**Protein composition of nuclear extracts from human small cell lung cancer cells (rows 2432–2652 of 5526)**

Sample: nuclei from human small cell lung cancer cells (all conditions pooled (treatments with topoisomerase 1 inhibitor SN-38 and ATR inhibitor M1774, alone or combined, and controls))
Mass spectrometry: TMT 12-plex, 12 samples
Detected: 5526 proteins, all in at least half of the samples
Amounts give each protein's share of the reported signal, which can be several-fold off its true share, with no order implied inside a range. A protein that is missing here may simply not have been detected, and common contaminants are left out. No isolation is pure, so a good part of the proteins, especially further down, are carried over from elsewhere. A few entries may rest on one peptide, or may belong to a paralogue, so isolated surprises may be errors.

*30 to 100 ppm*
AARSD1 (Alanyl-tRNA editing protein Aarsd1)
ACTR6 (Actin-related protein 6)
AGPAT5 (1-acyl-sn-glycerol-3-phosphate acyltransferase epsilon)
ARF6 (ADP-ribosylation factor 6)
ARFGAP1 (ADP-ribosylation factor GTPase-activating protein 1)
ARL1 (ADP-ribosylation factor-like protein 1)
ARL8B (ADP-ribosylation factor-like protein 8B)
ARMT1 (Damage-control phosphatase ARMT1)
ATL2 (Atlastin-2)
ATP2B4 (Plasma membrane calcium-transporting ATPase 4)
ATP5MG (ATP synthase F(0) complex subunit g, mitochondrial)
ATP6V1C1 (V-type proton ATPase subunit C 1)
ATP6V1F (V-type proton ATPase subunit F)
BAG1 (BAG family molecular chaperone regulator 1)
BAP1 (Ubiquitin carboxyl-terminal hydrolase BAP1)
BCL7B (B-cell CLL/lymphoma 7 protein family member B)
BICRA (BRD4-interacting chromatin-remodeling complex-associated protein)
BMI1 (Polycomb complex protein BMI-1)
BPHL (Serine hydrolase BPHL)
BRD8 (Bromodomain-containing protein 8)
CAAP1 (Caspase activity and apoptosis inhibitor 1)
CABIN1 (Calcineurin-binding protein cabin-1)
CADM1 (Cell adhesion molecule 1)
CASK (Peripheral plasma membrane protein CASK)
CCDC137 (Coiled-coil domain-containing protein 137)
CCNT1 (Cyclin-T1)
CCZ1B (Vacuolar fusion protein CCZ1 homolog B)
CHCHD6 (MICOS complex subunit MIC25)
CLINT1 (Clathrin interactor 1)
CLIP1 (CAP-Gly domain-containing linker protein 1)
CLPB (Mitochondrial disaggregase)
CLYBL (Citramalyl-CoA lyase, mitochondrial)
CPT1A (Carnitine O-palmitoyltransferase 1, liver isoform)
CUSTOS (Protein CUSTOS)
CWC15 (Spliceosome-associated protein CWC15 homolog)
DCXR (L-xylulose reductase)
DFFA (DNA fragmentation factor subunit alpha)
DHX8 (ATP-dependent RNA helicase DHX8)
DNAJC17 (DnaJ homolog subfamily C member 17)
DPM3 (Dolichol-phosphate mannosyltransferase subunit 3)
ECSIT (Evolutionarily conserved signaling intermediate in Toll pathway, mitochondrial)
EDC3 (Enhancer of mRNA-decapping protein 3)
EGLN1 (Egl nine homolog 1)
EHMT1 (Histone-lysine N-methyltransferase EHMT1)
EIF2B1 (Translation initiation factor eIF2B subunit alpha)
EIF3J (Eukaryotic translation initiation factor 3 subunit J)
ELAC2 (Zinc phosphodiesterase ELAC protein 2)
ELOA (Elongin-A)
FAM3C (Protein FAM3C)
FKBP10 (Peptidyl-prolyl cis-trans isomerase FKBP10)
FKBP9 (Peptidyl-prolyl cis-trans isomerase FKBP9)
FOXJ3 (Forkhead box protein J3)
GABPB1 (GA-binding protein subunit beta-1)
GAK (Cyclin-G-associated kinase)
GATA6 (Transcription factor GATA-6)
GEMIN4 (Gem-associated protein 4)
GFM2 (Ribosome-releasing factor 2, mitochondrial)
GID8 (Glucose-induced degradation protein 8 homolog)
GIPC1 (PDZ domain-containing protein GIPC1)
GIT1 (ARF GTPase-activating protein GIT1)
GLRX3 (Glutaredoxin-3)
GOLPH3 (Golgi phosphoprotein 3)
GSR (Glutathione reductase, mitochondrial)
GTF2B (Transcription initiation factor IIB)
HACD2 (Very-long-chain (3R)-3-hydroxyacyl-CoA dehydratase 2)
HGH1 (Protein HGH1 homolog)
HINT3 (Adenosine 5'-monophosphoramidase HINT3)
HIP1R (Huntingtin-interacting protein 1-related protein)
HMGCL (Hydroxymethylglutaryl-CoA lyase, mitochondrial)
IGBP1 (Immunoglobulin-binding protein 1)
IGFBPL1 (Insulin-like growth factor-binding protein-like 1)
INTS12 (Integrator complex subunit 12)
INTS14 (Integrator complex subunit 14)
IST1 (IST1 homolog)
ITCH (E3 ubiquitin-protein ligase Itchy homolog)
JAKMIP1 (Janus kinase and microtubule-interacting protein 1)
KBTBD11 (Kelch repeat and BTB domain-containing protein 11)
KDM4B (Lysine-specific demethylase 4B)
KDM5C (Lysine-specific demethylase 5C)
KIF21A (Kinesin-like protein KIF21A)
KIFBP (KIF-binding protein)
LARP1 (La-related protein 1)
LARP4 (La-related protein 4)
LENG8 (Leukocyte receptor cluster member 8)
LGALS8 (Galectin-8)
LLPH (Protein LLP homolog)
LPCAT1 (Lysophosphatidylcholine acyltransferase 1)
LSM14B (Protein LSM14 homolog B)
MAGEC2 (Melanoma-associated antigen C2)
MALSU1 (Mitochondrial assembly of ribosomal large subunit protein 1)
MAPK13 (Mitogen-activated protein kinase 13)
MGST2 (Microsomal glutathione S-transferase 2)
MICOS13 (MICOS complex subunit MIC13)
MMTAG2 (Multiple myeloma tumor-associated protein 2)
MRPL17 (Large ribosomal subunit protein bL17m)
MRPL19 (Large ribosomal subunit protein bL19m)
MRPL22 (Large ribosomal subunit protein uL22m)
MRPL33 (Large ribosomal subunit protein bL33m)
MRPL45 (Large ribosomal subunit protein mL45)
MRPS14 (Small ribosomal subunit protein uS14m)
MRPS25 (Small ribosomal subunit protein mS25)
MRPS26 (Small ribosomal subunit protein mS26)
MRPS28 (Small ribosomal subunit protein bS1m)
MTAP (S-methyl-5'-thioadenosine phosphorylase)
MTX3 (Metaxin-3)
MYLK (Myosin light chain kinase, smooth muscle)
MYO9B (Unconventional myosin-IXb)
NABP2 (SOSS complex subunit B1)
NAPB (Beta-soluble NSF attachment protein)
NCAPH2 (Condensin-2 complex subunit H2)
NCLN (BOS complex subunit NCLN)
NDC1 (Nucleoporin NDC1)
NDUFB11 (NADH dehydrogenase [ubiquinone] 1 beta subcomplex subunit 11, mitochondrial)
NDUFB3 (NADH dehydrogenase [ubiquinone] 1 beta subcomplex subunit 3)
NFS1 (Cysteine desulfurase)
NFXL1 (NF-X1-type zinc finger protein NFXL1)
NOL8 (Nucleolar protein 8)
NT5DC2 (5'-nucleotidase domain-containing protein 2)
NT5DC3 (5'-nucleotidase domain-containing protein 3)
NUP42 (Nucleoporin NUP42)
NUP50 (Nuclear pore complex protein Nup50)
NVL (Nuclear valosin-containing protein-like)
OGA (Protein O-GlcNAcase)
ORC5 (Origin recognition complex subunit 5)
PAIP1 (Polyadenylate-binding protein-interacting protein 1)
PALM2AKAP2 (PALM2-AKAP2 fusion protein)
PAPSS1 (Bifunctional 3'-phosphoadenosine 5'-phosphosulfate synthase 1)
PARL (Presenilin-associated rhomboid-like protein, mitochondrial)
PBX1 (Pre-B-cell leukemia transcription factor 1)
PCF11 (Pre-mRNA cleavage complex 2 protein Pcf11)
PDE12 (2',5'-phosphodiesterase 12)
PIN4 (Peptidyl-prolyl cis-trans isomerase NIMA-interacting 4)
PIP4K2C (Phosphatidylinositol 5-phosphate 4-kinase type-2 gamma)
PLOD1 (Procollagen-lysine,2-oxoglutarate 5-dioxygenase 1)
PM20D2 (Xaa-Arg dipeptidase)
PNMA5 (Paraneoplastic antigen-like protein 5)
PNO1 (RNA-binding protein PNO1)
POLD3 (DNA polymerase delta subunit 3)
POLR3C (DNA-directed RNA polymerase III subunit RPC3)
PPIE (Peptidyl-prolyl cis-trans isomerase E)
PPM1H (Protein phosphatase 1H)
PPP1CC (Serine/threonine-protein phosphatase PP1-gamma catalytic subunit)
PPP1R14B (Protein phosphatase 1 regulatory subunit 14B)
PPP1R2 (Protein phosphatase inhibitor 2)
PPP2CB (Serine/threonine-protein phosphatase 2A catalytic subunit beta isoform)
PPP6R1 (Serine/threonine-protein phosphatase 6 regulatory subunit 1)
PREPL (Prolyl endopeptidase-like)
PRIM1 (DNA primase small subunit)
PRPS1 (Ribose-phosphate pyrophosphokinase 1)
PRRC2A (Protein PRRC2A)
PSMD7 (26S proteasome non-ATPase regulatory subunit 7)
PSME1 (Proteasome activator complex subunit 1)
PTBP3 (Polypyrimidine tract-binding protein 3)
PTGES2 (Prostaglandin E synthase 2)
PTGR3 (Prostaglandin reductase 3)
PTPN2 (Tyrosine-protein phosphatase non-receptor type 2)
RAB23 (Ras-related protein Rab-23)
RAB8A (Ras-related protein Rab-8A)
RABGAP1L (Rab GTPase-activating protein 1-like, isoform 10)
RALBP1 (RalA-binding protein 1)
RDH13 (Retinol dehydrogenase 13)
RNASEH2B (Ribonuclease H2 subunit B)
RPL37A (Large ribosomal subunit protein eL43)
RPL38 (Large ribosomal subunit protein eL38)
RTF2 (Replication termination factor 2)
SEC11A (Signal peptidase complex catalytic subunit SEC11A)
SEC31A (Protein transport protein Sec31A)
SELENOF (Selenoprotein F)
SFXN1 (Sideroflexin-1)
SH3BP4 (SH3 domain-binding protein 4)
SH3GLB1 (Endophilin-B1)
SH3KBP1 (SH3 domain-containing kinase-binding protein 1)
SIGMAR1 (Sigma non-opioid intracellular receptor 1)
SIN3B (Paired amphipathic helix protein Sin3b)
SINHCAF (SIN3-HDAC complex-associated factor)
SMC5 (Structural maintenance of chromosomes protein 5)
SMC6 (Structural maintenance of chromosomes protein 6)
SNX27 (Sorting nexin-27)
SP1 (Transcription factor Sp1)
SP4 (Transcription factor Sp4)
SPAG5 (Sperm-associated antigen 5)
SPAG9 (C-Jun-amino-terminal kinase-interacting protein 4)
SPCS1 (Signal peptidase complex subunit 1)
SRFBP1 (Serum response factor-binding protein 1)
SRPK2 (SRSF protein kinase 2)
STUB1 (E3 ubiquitin-protein ligase CHIP)
SUCLG2 (Succinate--CoA ligase [GDP-forming] subunit beta, mitochondrial)
TAF6 (Transcription initiation factor TFIID subunit 6)
TARS2 (Threonine--tRNA ligase, mitochondrial)
TBC1D10B (TBC1 domain family member 10B)
TBL2 (Transducin beta-like protein 2)
TBP (TATA-box-binding protein)
TBPL1 (TATA box-binding protein-like 1)
TEAD1 (Transcriptional enhancer factor TEF-1)
TEFM (Transcription elongation factor, mitochondrial)
TFG (Protein TFG)
THAP12 (52 kDa repressor of the inhibitor of the protein kinase)
TIMM8A (Mitochondrial import inner membrane translocase subunit Tim8 A)
TIMM8B (Mitochondrial import inner membrane translocase subunit Tim8 B)
TMEM230 (Transmembrane protein 230)
TMOD3 (Tropomodulin-3)
TMTC3 (Protein O-mannosyl-transferase TMTC3)
TMX4 (Thioredoxin-related transmembrane protein 4)
TP73 (Tumor protein p73)
TRIM25 (E3 ubiquitin/ISG15 ligase TRIM25)
TTF2 (Transcription termination factor 2)
TTLL12 (Tubulin--tyrosine ligase-like protein 12)
TXLNB (Beta-taxilin)
UBE3A (Ubiquitin-protein ligase E3A)
UBFD1 (Ubiquitin domain-containing protein UBFD1)
ULBP2 (UL16-binding protein 2)
USP6NL (USP6 N-terminal-like protein)
VAC14 (Protein VAC14 homolog)
VPS33A (Vacuolar protein sorting-associated protein 33A)
VPS72 (Vacuolar protein sorting-associated protein 72 homolog)
WDR11 (WD repeat-containing protein 11)
WDR48 (WD repeat-containing protein 48)
XPOT (Exportin-T)
YTHDF3 (YTH domain-containing family protein 3)
ZNF143 (Zinc finger protein 143)
ZNF428 (Zinc finger protein 428)